**KLF5 (Krueppel-like factor 5), Homo sapiens [Q13887]**

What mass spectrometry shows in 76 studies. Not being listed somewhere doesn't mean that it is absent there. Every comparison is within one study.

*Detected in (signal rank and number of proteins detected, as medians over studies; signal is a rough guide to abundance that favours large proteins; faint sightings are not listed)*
- head and neck squamous cell carcinoma tumor — no. 1500 of 9200 (1 study)
- KM12 cells — no. 1800 of 6700 (1 study)
- LM3 cells — no. 2000 of 5300 (1 study)
- HPAC cells — no. 2400 of 6100 (1 study)
- KYSE-270 cells — no. 2800 of 8300 (1 study)
- DLD-1 cells — no. 2500 of 6600 (3 studies, 1800 to 5300)
- LS180 cells — no. 3600 of 11000 (1 study)
- SW48 cells — no. 2100 of 3400 (1 study)
- colon organoids — no. 3200 of 7500 (1 study)
- HaCaT cells — no. 3200 of 7500 (4 studies, 1400 to 4100)
- AsPC-1 cells — no. 3000 of 6700 (1 study)
- HT-29 cells — no. 3600 of 9100 (3 studies, 2800 to 5200)
- HSC-6 cells — no. 2200 of 3200 (1 study)
- cultured breast cell line — no. 3300 of 6900 (1 study)
- pancreatic cancer cell lines — no. 2400 of 3500 (1 study)
- KM12SM cells — no. 3300 of 6700 (1 study)
- colorectal adenoma — no. 3000 of 5200 (2 studies, 2700 to 3200)
- GP2d cells — no. 3200 of 6200 (1 study)
- lung tumor — no. 3500 of 6800 (2 studies, 2900 to 4100)
- keratinocytes — no. 2800 of 4300 (1 study)
- pancreas — no. 3500 of 6200 (1 study)
- SW620 cells — no. 4000 of 7900 (1 study)
- prostate cancer cells — no. 3500 of 5800 (2 studies, 1200 to 5900)
- Huh7 cells — no. 4000 of 7400 (1 study)
- SU.86.86 cells — no. 4200 of 7900 (1 study)
- KM12C cells — no. 3900 of 6800 (1 study)
- SUM159PT cells — no. 3800 of 6400 (1 study)
- gastric cancer cell lines — no. 4200 of 7500 (1 study)
- SNU-C5 cells — no. 4300 of 8000 (1 study)
- SNU-C5 cells (Homo sapiens with Escherichia coli) — no. 4700 of 9100 (1 study)
- transplanted colon organoids — no. 4000 of 6700 (1 study)
- NCI-H1568 cells — no. 4200 of 7200 (1 study)
- colorectal tumor — no. 4500 of 8000 (2 studies, 4100 to 5000)
- SW1463 cells — no. 4700 of 8600 (1 study)
- SW480 cells — no. 4700 of 8500 (2 studies, 4300 to 5100)
- HAP1 cells — no. 4700 of 8300 (2 studies, 4500 to 4900)
- MDA-MB-468 cells — no. 5600 of 11000 (1 study)
- N/TERT-1 keratinocytes — no. 4600 of 6900 (1 study)
- HCT116 cells — no. 5000 of 8400 (2 studies, 3700 to 6400)
- SW1990 cells — no. 4700 of 7000 (1 study)
- jejunal mucosa — no. 4500 of 6400 (1 study)
- MCF10A cells — no. 4800 of 7400 (3 studies, 2900 to 5700)
- PC-3 cells — no. 5300 of 8300 (2 studies, 4800 to 5800)
- Flp-In T-REx 293 cells — no. 5400 of 8300 (1 study)

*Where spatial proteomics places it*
- nucleus — NCI-H1568 cells, NCI-H1975 cells, NCI-H2009 cells, NCI-H727 cells
- nucleosol — HCC827 cells, MCF7 cells, NCI-H322 cells

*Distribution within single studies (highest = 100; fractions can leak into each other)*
- esophagus cancer cell lines 100, upper aerodigestive tract cancer cell lines 91, large intestine cancer cell lines 66, pancreas cancer cell lines 57, down to haematopoietic and lymphoid cancer cell lines 11
- HCC70 cells 100, HCC1937 cells 95, HCC1954 cells 89, HCC1569 cells 65, down to LCC2 cells 26
- SUM149PT cells 100, CAL-51 cells 90, HCC1143 cells 53, BT-20 cells 52, down to T47D cells 25
- HCC1937 cells 100, HCC1599 cells 62, MDA-MB-468 cells 58, MDA-MB-231 cells 39, down to MDA-MB-453 cells 29
- TALL-104 cells 100, 697 cells 74, BE-13 cells 57, TMD5 cells 53, down to NALL-1 cells 7
- KYSE-270 cells 100, SU.86.86 cells 40
- CAL-33 cells 100, Jurkat cells 27, HEK293T cells 10, SK-N-AS cells 5
- HPAC cells 100, AsPC-1 cells 73, SW1990 cells 20, Panc 10.05 cells 8

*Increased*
- human A375 melanoma cells | riboflavin-deficient vs 1 µM riboflavin medium, 144 h | 1.5-fold (n=5)
- BRAF-inhibitor-resistant human A375R melanoma cells selected with PLX4032 vs human A375 melanoma cells | BRAF-inhibitor-resistant A375R vs parental A375, both DMSO-treated | 2.3-fold (n=4)
- human HCT-116 colon cancer cells | CB039 (24 h) vs DMSO | 2.3-fold (n=4)
- human HCT116 cells | indisulam (24 h) vs DMSO | 1.9-fold (n=6)
- human HEK293T cells | MG132 vs DMSO in complete medium | 2.1-fold (n=4)
- human HEK293T cells | MLN4924 vs DMSO in complete medium | 2.7-fold (n=4)
- human HEK293T cells | MG132 vs DMSO in cysteine-free medium | 2.8-fold (n=4)
- human HEK293T cells | MLN4924 vs DMSO in cysteine-free medium | 2.9-fold (n=4)
- human induced pluripotent stem cells differentiated into keratinocytes in culture | day 17 of differentiation vs day 0 | 5.6-fold (n=5)
- immortalized human KM155C25 skeletal muscle satellite cells | differentiation day 2 (48 h) vs proliferating myoblasts (day -1) | 1.3-fold (n=3)
- immortalized human KM155C25 skeletal muscle satellite cells | differentiation day 3 (72 h) vs proliferating myoblasts (day -1) | 1.5-fold (n=3)
- immortalized human KM155C25 skeletal muscle satellite cells | differentiation day 4 (96 h) vs proliferating myoblasts (day -1) | 1.6-fold (n=3)
- early-stage non-small cell lung cancer tumours | squamous cell carcinoma vs adenocarcinoma | 1.6-fold (n=32)
- human PaTu-8902 pancreatic cancer cells | 500 nM brequinar (7 days) vs DMSO | 1.6-fold (n=3)
- human PaTu-8902 pancreatic cancer cells | 5 uM brequinar (7 days) vs DMSO | 1.4-fold (n=3)

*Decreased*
- human 22Rv1 prostate cancer cells vs human RWPE-1 benign prostate epithelial cells | 22Rv1 prostate cancer cells vs benign RWPE-1 cells, both in MEM | quantified only in RWPE-1 MEM (n=3)
- human A549 lung adenocarcinoma cells | bleomycin (60 ug/mL, 72 h) vs DMSO control | 1.8-fold (n=5)
- human A549 lung epithelial cells | A. baumannii outer membrane vesicles (100 μg/ml, 3 h) vs PBS | 5.7-fold (n=5)
- cultured human cells (FamC set) | Torin plus CK2 inhibitor vs Torin alone | 1.4-fold (n=4)
- pan-cytokeratin-positive keratinocytes laser-microdissected from FFPE skin biopsies of people | toxic epidermal necrolysis vs healthy skin | 1.5-fold (n=5)
- patient-derived GNS166 glioma stem cells cultured as adherent neural stem cell cultures | 5 µM FRB44 vs untreated | 2.7-fold (n=4)
- patient-derived GNS166 glioma stem cells cultured as adherent neural stem cell cultures | 5 µM FRB56 vs untreated | 2.6-fold (n=4)
- human HCC827 lung adenocarcinoma cells | gefitinib-resistant HCC827/GR vs parental HCC827 | quantified only in HCC827 parental (n=3)
- human HEK293T cells | 10-fold excess cysteine vs complete medium (24 h) | 1.6-fold (n=4)
- human Huh7 hepatoma cells | 10 mM FAC with copper vs untreated | 1.5-fold (n=4)
- human JMSU1 bladder cancer cells | erdafitinib-resistant vs parental | 1.7-fold (n=3)
- human LNCaP prostate cancer cells vs human RWPE-1 benign prostate epithelial cells | LNCaP prostate cancer cells vs benign RWPE-1 cells, both in MEM | quantified only in RWPE-1 MEM (n=3)
- human MCF10A cells | TGF-β1 (10 days) vs untreated | 1.4-fold (n=2)
- human PC3 prostate cancer cells vs human RWPE-1 benign prostate epithelial cells | PC3 prostate cancer cells vs benign RWPE-1 cells, both in MEM | 1.6-fold (n=3)

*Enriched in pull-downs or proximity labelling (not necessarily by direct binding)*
- streptavidin pull-downs of biotinylated proteins from human A375 melanoma cells expressing TurboID-HMGB2 vs streptavidin pull-downs of biotinylated proteins from human A375 melanoma cells expressing nuclear-localized TurboID | TurboID-HMGB2 pull-down vs nuclear-localized TurboID control | 2.1-fold (n=3)
- anti-p62 immunoprecipitates from human A549 cells vs IgG control immunoprecipitates from human A549 cells | p62 pull-down vs IgG control, untreated cells | 4-fold (n=4)
- BioID streptavidin pull-downs of BirA*-GR from human Flp-In T-REx 293 cells vs streptavidin pull-downs of BirA* control from human Flp-In T-REx 293 cells | BirA*-GR pull-down vs BirA* alone, both with dexamethasone | quantified only in GR Dex (n=2)
- streptavidin BioID pull-downs from human LX-2 hepatic stellate cells | BirA-TAZ pull-down vs BirA empty | quantified only in BirA-TAZ (n=3)
- streptavidin pull-downs from human U2OS Flp-In T-REx cells expressing TurboID fusions, induced with tetracycline for 24 h | TurboID-Δ133p53β pull-down vs TurboID alone | quantified only in Δ133p53β (n=3)

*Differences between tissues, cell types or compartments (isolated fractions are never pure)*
- Homo sapiens | HT-29 cells vs iPSCs | 11-fold higher (n=3)

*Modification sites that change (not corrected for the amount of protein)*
- S116 phosphorylation (Q13887): human DLD-1 cells | 10% serum (10 min) vs untreated | 7.5-fold higher (n=4)
- S116 phosphorylation (Q13887): human HaCaT cells | 10% serum (10 min) vs untreated | 13-fold higher (n=4)